cis-Urocanic acid

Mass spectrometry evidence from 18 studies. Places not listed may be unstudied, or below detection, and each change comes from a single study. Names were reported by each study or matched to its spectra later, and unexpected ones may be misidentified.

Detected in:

- blood plasma (Homo sapiens)	3 studies
- cecal contents (Mus musculus)	3 studies
- feces (Homo sapiens)	2 studies
- urine (Homo sapiens)	2 studies
- blood serum (Mus musculus)	2 studies
- edible part (Beta vulgaris)	1 study
- scalp (Homo sapiens)	1 study
- liver (Homo sapiens)	1 study
- edible part (Lactuca sativa)	1 study
- edible part (Malus domestica)	1 study
- cecal contents (Mus musculus with Clostridioides difficile)	1 study
- blood plasma (Mus musculus)	1 study
- cecum (Mus musculus with Escherichia coli)	1 study
- cecum (Mus musculus)	1 study
- stomach contents (Mus musculus)	1 study
- proximal small intestine contents (Mus musculus)	1 study
- mid small intestine contents (Mus musculus)	1 study
- distal small intestine contents (Mus musculus)	1 study
- colon contents (Mus musculus)	1 study
- edible part (Ocimum basilicum)	1 study
- edible part (Olea europaea)	1 study
- edible part (Prunus persica)	1 study
- edible part (Pyrus communis)	1 study
- edible part (Solanum lycopersicum)	1 study
- edible part (Spinacia oleracea)	1 study
- feces (microbial community with Homo sapiens)	1 study

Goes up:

- amoxicillin vs vehicle [luminal contents of the distal small intestine of C57BL/6 mice]: 2.8× (n=6)

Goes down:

- 30 h after C. difficile challenge vs before challenge [cecal content of cefoperazone-treated adult C57BL/6 mice]: 3.5× (n=7)
- amoxicillin vs vehicle [luminal contents of the cecum of C57BL/6 mice]: 3.1× (n=6)